## Proteome of Pseudomonas putida KT2440 isoprenol strain with CRISPRi of PP_0812, PP_0815 and PP_2136 versus control

This isoprenol-producing Pseudomonas putida KT2440 strain carries a CRISPR interference guide array, which uses a nuclease-dead Cas9 to silence three genes at once. PP_0812 and PP_0815 belong to the cyo operon for the cytochrome bo3 ubiquinol oxidase. PP_2136 encodes FadB, the multifunctional enzyme of fatty acid beta-oxidation. Whole-cell proteins were compared with a control strain.

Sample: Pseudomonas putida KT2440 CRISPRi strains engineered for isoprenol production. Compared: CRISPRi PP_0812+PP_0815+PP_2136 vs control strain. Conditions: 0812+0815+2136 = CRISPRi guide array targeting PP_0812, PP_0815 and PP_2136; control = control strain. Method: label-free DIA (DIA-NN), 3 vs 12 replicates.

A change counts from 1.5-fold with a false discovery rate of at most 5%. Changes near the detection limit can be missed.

Of 1868 proteins compared, 74 were higher and 107 lower in “0812+0815+2136” than in “control”.

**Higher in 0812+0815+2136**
gene	description	fold	replicates agreeing	q
pntAA	proton-translocating NAD(P)(+) transhydrogenase	39×	3/3	1e-05
pntB	NAD(P) transhydrogenase subunit beta	12×	3/3	2e-05
fadH	2,4-dienoyl-CoA reductase	11×	3/3	1e-05
dctD-II	C4-dicarboxylate transport transcriptional regulatory protein	11×	3/3	0.02
yfcH	Conserved protein with NAD(P)-binding Rossmann-fold domain	8.4×	3/3	0.004
PP_3924	SCP2 domain-containing protein	6.1×	3/3	0.0004
PP_3923	Phosphoglycerate mutase	6×	3/3	0.002
hyi	Hydroxypyruvate isomerase	5.4×	3/3	0.02
braF	High-affinity branched-chain amino acid transport ATP-binding protein BraF	5.3×	3/3	0.002
livF-II	High-affinity branched-chain amino acid transport ATP-binding protein	5.1×	3/3	0.0009
phnW	2-aminoethylphosphonate--pyruvate transaminase	5×	3/3	0.0004
fpvA	Outer membrane ferripyoverdine receptor FpvA, TonB-dependent	4.5×	3/3	0.01
PP_2792	DUF6285 domain-containing protein	4.3×	3/3	3e-07
PP_2794	Oxidoreductase, short chain dehydrogenase/reductase family	4.2×	3/3	0.001
ruvA	Holliday junction branch migration complex subunit RuvA	4.2×	3/3	0.008
PP_2144	Transcriptional regulator, TetR family	4.2×	3/3	0.0003
PP_4616	YebG family protein	4.2×	3/3	0.006
pvdM	Dipeptidase	4×	3/3	0.03
PP_2793	Acyl-CoA dehydrogenase family protein	3.8×	3/3	0.0004
PP_2380	Transporter	3.6×	3/3	0.002
PP_0368	Acyl-CoA dehydrogenase	3.5×	3/3	1e-10
PP_4470	Transcriptional regulator (Arc domain-containing)	3.4×	3/3	0.003
cioA	Ubiquinol oxidase subunit I, cyanide insensitive	3.2×	3/3	0.01
PP_3699	Uncharacterized protein	3.2×	3/3	0.004
PP_0765	Adhesin	3.1×	3/3	0.0008
PP_2308	Acyl-CoA thioesterase II	2.8×	3/3	8e-05
ansB	Glutaminase-asparaginase	2.8×	3/3	9e-06
ccoP-II	Cbb3-type cytochrome c oxidase subunit	2.8×	3/3	0.04
PP_4785	Sel1 repeat family protein	2.8×	3/3	0.02
PP_2791	Aminoglycoside phosphotransferase	2.8×	3/3	0.005
PP_3705	GAF domain-containing protein	2.7×	3/3	0.0003
ccoO-I	Cytochrome c oxidase subunit, cbb3-type	2.7×	3/3	0.004
PP_5392	Beta-propeller fold lactonase family protein	2.7×	3/3	0.006
PP_4817	MaoC domain protein	2.7×	3/3	2e-05
phnX	Phosphonoacetaldehyde hydrolase	2.6×	3/3	0.004
PP_0913	Imelysin-like domain-containing protein	2.6×	3/3	4e-06
PP_3775	Sarcosine oxidase	2.4×	3/3	0.01
PP_4164	Alpha/beta hydrolase	2.4×	3/3	0.03
PP_4203	Electron transfer flavoprotein-ubiquinone oxidoreductase	2.3×	3/3	3e-08
PP_5100	dITP/XTP pyrophosphatase	2.2×	3/3	0.03
PP_0544	Arginine/agmatine antiporter	2.2×	3/3	0.02
PP_4867	Branched-chain amino acid ABC transporter, periplasmic amino acid-binding protein (BraC-like)	2.2×	3/3	6e-06
aspA	Aspartate ammonia-lyase	2.2×	3/3	0.03
PP_1959	Uncharacterized protein	2.1×	3/3	0.04
PP_1816	Alcohol dehydrogenase, zinc-containing	2.1×	3/3	0.04
eutB	Ethanolamine ammonia-lyase large subunit	2.1×	3/3	0.01
proC	Pyrroline-5-carboxylate reductase	2.1×	3/3	0.003
cspD	Cold shock-like protein CspD	2×	3/3	8e-05
PP_4554	Activator of Hsp90 ATPase homologue 1-like C-terminal domain-containing protein	2×	3/3	0.04
PP_1157	Acetolactate synthase	1.9×	3/3	2e-06
mcpQ	Methyl-accepting chemotaxis protein McpQ	1.9×	3/3	0.0008
PP_3108	Rhs-related protein	1.9×	3/3	0.02
PP_2442	UPF0502 protein PP_2442	1.8×	3/3	0.02
PP_5007	Polyhydroxyalkanoate granule-associated protein GA2	1.8×	3/3	2e-05
PP_0412	Polyamine ABC transporter, periplasmic polyamine-binding protein	1.8×	3/3	0.04
moeA	Molybdopterin molybdenumtransferase	1.8×	3/3	0.03
PP_4310	Hydantoin racemase	1.7×	3/3	0.001
PP_4888	Methyl-accepting chemotaxis transducer	1.7×	3/3	0.001
PP_2238	Metallopeptidase	1.7×	3/3	0.02
artJ	L-arginine ABC transporter-periplasmic binding subunit	1.7×	3/3	0.0005
PP_4315	Enzyme	1.6×	3/3	0.0007
regA	Photosynthetic apparatus regulatory protein RegA	1.6×	3/3	0.0004
rhlB	ATP-dependent RNA helicase RhlB	1.6×	3/3	0.006
PP_1372	AAA+ ATPase domain-containing protein	1.6×	3/3	0.02
PP_1633	Quorum-sensing-regulated virulence factor	1.6×	3/3	0.02
PP_3496	Endoribonuclease L-PSP	1.6×	3/3	0.008
yhdW	Amino-acid ABC transporter-binding protein YhdW	1.5×	3/3	0.001
oprE	Outer-membrane porin E	1.5×	3/3	2e-05
PP_1230	DUF945 domain-containing protein	1.5×	3/3	0.005
etfB	Electron transfer flavoprotein subunit beta	1.5×	3/3	0.0004
urtA	Urea ABC transporter, periplasmic protein	1.5×	3/3	0.003
PP_3382	Gluconate 2-dehydrogenase cytochrome c subunit	1.5×	3/3	0.007

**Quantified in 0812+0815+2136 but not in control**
symbol	protein name	replicates detected
PP_2379	Cytochrome oxidase biogenesis protein	3/3
PP_5008	Poly granule-associated protein	3/3

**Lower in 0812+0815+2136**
gene	protein	fold	replicates agreeing	q
aldB-II	Aldehyde dehydrogenase	150×	2/2	8e-09
fadA	3-ketoacyl-CoA thiolase	65×	2/2	1e-13
fadB	Fatty acid oxidation complex subunit alpha	35×	3/3	1e-07
cyoA	Ubiquinol oxidase subunit 2	21×	2/2	8e-12
emrA	Multidrug efflux transport system-membrane fusion protein	20×	2/2	1e-10
fliD	Flagellar hook-associated protein 2	12×	3/3	1e-05
pedE	Quinoprotein alcohol dehydrogenase PedE	10×	2/2	0.0002
PP_3288	Universal stress protein family	9.7×	3/3	0.002
PP_4856	Bacterioferritin	9.2×	3/3	3e-05
PP_4911	ABC-type transport auxiliary lipoprotein component domain-containing protein	8.1×	3/3	1e-08
gcvP1	Glycine dehydrogenase (decarboxylating) 1	7.8×	3/3	0.0001
lipA	Lipoyl synthase	7.1×	3/3	9e-07
nicB	Nicotinate dehydrogenase subunit B	6.4×	2/2	1e-05
aceA	Isocitrate lyase	6.2×	3/3	3e-06
pqqC	Pyrroloquinoline-quinone synthase	5.9×	3/3	6e-10
PP_5700	Ribosomal subunit interface protein	4.7×	2/2	0.0006
pqqB	Coenzyme PQQ synthesis protein B	4.6×	3/3	6e-05
flgG	Flagellar basal-body rod protein FlgG	4.6×	2/2	0.004
mdtB	Multidrug efflux transport system-membrane subunit	4.4×	2/2	0.04
capB	Cold shock protein CapB	4.4×	3/3	9e-06
cyoB	Cytochrome bo(3) ubiquinol oxidase subunit 1	3.9×	3/3	1e-05
PP_5458	Secreted protein	3.8×	3/3	0.007
acnA-I	Aconitate hydratase	3.5×	3/3	4e-09
fliC	Flagellin	3.5×	3/3	2e-06
nrdB	Ribonucleoside-diphosphate reductase subunit beta	3.2×	3/3	3e-06
PP_2182	ProQ/FinO domain-containing protein	3×	3/3	2e-05
ptxD	Phosphonate dehydrogenase	2.9×	3/3	7e-07
deaD	ATP-dependent RNA helicase DeaD	2.9×	3/3	1e-05
xenB	Xenobiotic reductase B	2.8×	3/3	0.006
sucD	Succinate--CoA ligase	2.8×	3/3	4e-09
PP_3691	DNA helicase-related protein	2.8×	3/3	0.02
sucC	Succinate--CoA ligase [ADP-forming] subunit beta	2.7×	3/3	1e-11
valS	Valine--tRNA ligase	2.7×	3/3	2e-09
bkdAB	Branched-chain alpha-keto acid dehydrogenase complex, beta subunit	2.6×	2/2	0.02
ygaU	Regulator of murein cross-linking	2.6×	3/3	6e-07
PP_2052	Bifunctional enzyme: sugar-phosphatase/mannitol-1-phosphate 5-dehydrogenase	2.6×	3/3	0.0008
PP_1502	OmpA family protein	2.5×	3/3	3e-06
PP_0763	Medium-chain-fatty-acid CoA ligase	2.5×	3/3	2e-07
mmsA-I	methylmalonate-semialdehyde dehydrogenase (CoA acylating)	2.5×	3/3	3e-05
PP_2233	Hydrolase, isochorismatase family	2.5×	3/3	7e-05
PP_2059	UPF0337 protein PP_2059	2.4×	2/2	0.03
accA	Acetyl-coenzyme A carboxylase carboxyl transferase subunit alpha	2.4×	3/3	4e-08
rbfA	Ribosome-binding factor A	2.4×	3/3	1e-06
PP_0550	NAD(P)-binding domain-containing protein	2.4×	3/3	0.009
dedD	Cell division protein	2.4×	3/3	0.0004
PP_2220	C4-type zinc finger protein, DksA/TraR family	2.3×	3/3	0.009
lpdV	Dihydrolipoyl dehydrogenase	2.3×	3/3	0.04
ycfJ	Regulator of flagellation	2.2×	3/3	3e-07
PP_4682	Uncharacterized protein	2.2×	3/3	0.007
PP_0596	Omega-amino acid--pyruvate aminotransferase	2.2×	3/3	4e-05
PP_0615	Branched-chain amino acid ABC transporter, ATP-binding protein	2.2×	3/3	0.003
algC	Phosphomannomutase/phosphoglucomutase	2.1×	3/3	5e-05
recN	DNA repair protein RecN	2.1×	3/3	0.003
mmsB	3-hydroxyisobutyrate dehydrogenase	2.1×	3/3	0.0003
PP_3145	DUF3313 domain-containing protein	2×	3/3	0.01
fdoH	Formate dehydrogenase iron-sulfur subunit	2×	3/3	0.01
PP_0017	Transcriptional regulator	2×	3/3	8e-05
accD	Acetyl-coenzyme A carboxylase carboxyl transferase subunit beta	2×	3/3	3e-08
ydiJ	D-2-hydroxyglutarate dehydrogenase	2×	3/3	0.006
phoP	Two component system DNA-binding transcriptional dual regulator	2×	3/3	1e-06
PP_1503	DUF4398 domain-containing protein	2×	2/2	0.006
kguK	2-ketogluconokinase	2×	3/3	8e-05
ccoN-II	cytochrome-c oxidase	1.9×	2/2	0.03
nuoA	NADH-quinone oxidoreductase subunit A	1.9×	3/3	0.004
iscA	Iron-binding protein IscA	1.9×	3/3	0.01
PP_4770	DUF2076 domain-containing protein	1.9×	3/3	1e-05
algB	Alginate biosynthesis transcriptional regulatory protein AlgB	1.9×	3/3	0.002
kguE	Epimerase	1.9×	3/3	0.0003
PP_4562	Uncharacterized protein	1.9×	3/3	0.02
rluB	Pseudouridine synthase	1.9×	3/3	4e-05
clpA	ATP-dependent serine protease	1.9×	3/3	6e-05
hpd	4-hydroxyphenylpyruvate dioxygenase	1.8×	3/3	5e-07
PP_2189	DUF883 domain-containing protein	1.8×	3/3	0.0005
gcd	Quinoprotein glucose dehydrogenase	1.8×	3/3	8e-05
PP_0346	Heptose kinase WapQ	1.8×	3/3	0.006
sucA	oxoglutarate dehydrogenase (succinyl-transferring)	1.8×	3/3	1e-07
thiC	Phosphomethylpyrimidine synthase	1.7×	3/3	8e-05
rhlE	ATP-dependent RNA helicase RhlE	1.7×	3/3	5e-06
rluD	Pseudouridine synthase	1.7×	3/3	0.02
chrR	Quinone reductase	1.7×	3/3	0.0005
oprH	Outer membrane protein H1	1.7×	3/3	0.001
spuB	Glutamylpolyamine synthetase	1.6×	3/3	8e-05
iscS	Cysteine desulfurase IscS	1.6×	3/3	2e-05
iscU	Iron-sulfur cluster assembly scaffold protein IscU	1.6×	3/3	0.04
PP_5658	Uncharacterized protein	1.6×	3/3	0.03
icd	Isocitrate dehydrogenase	1.6×	3/3	0.003
sucB	Dihydrolipoyllysine-residue succinyltransferase component of 2-oxoglutarate dehydrogenase complex	1.6×	3/3	1e-07
PP_0541	Acetyltransferase, GNAT family	1.6×	3/3	0.005
ptxS	HTH-type transcriptional regulator PtxS	1.6×	3/3	0.009
katG	Catalase-peroxidase	1.6×	3/3	0.0003
mmsA-II	methylmalonate-semialdehyde dehydrogenase (CoA acylating)	1.6×	3/3	0.001
rpsD	Small ribosomal subunit protein uS4	1.6×	3/3	0.0001
ilvI	Acetolactate synthase	1.5×	3/3	2e-05
ppkB	ADP/GDP-polyphosphate phosphotransferase	1.5×	3/3	0.03
hmgB	fumarylacetoacetase	1.5×	3/3	5e-05
topA	DNA topoisomerase 1	1.5×	3/3	0.003
rpsH	Small ribosomal subunit protein uS8	1.5×	3/3	2e-05
calB	Aldehyde dehydrogenase	1.5×	3/3	0.01
pyrF	Orotidine 5'-phosphate decarboxylase	1.5×	3/3	0.04
acnA-II	aconitate hydratase	1.5×	3/3	0.0003

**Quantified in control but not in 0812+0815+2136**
symbol	name	replicates detected
PP_1399	Heme utilization protein	12/12
PP_2668	ABC efflux transporter, ATP-binding protein	12/12
agmR	Glycerol metabolism activator	11/12
PP_2666	Rhodanese domain-containing protein	12/12
PP_2422	Carboxymuconolactone decarboxylase-like domain-containing protein	10/12
PP_2678	Hydrolase	10/12
PP_0085	DUF883 domain-containing protein	12/12

The beta-oxidation proteins FadA and FadB fall sharply, consistent with silencing of the fadBA operon, and CyoA of the bo3 oxidase is also strongly reduced. The transhydrogenase PntAA/PntB and the cyanide-insensitive oxidase CioA rise. The aldehyde dehydrogenase AldB-II, the quinoprotein alcohol dehydrogenase PedE and flagellar proteins are lower.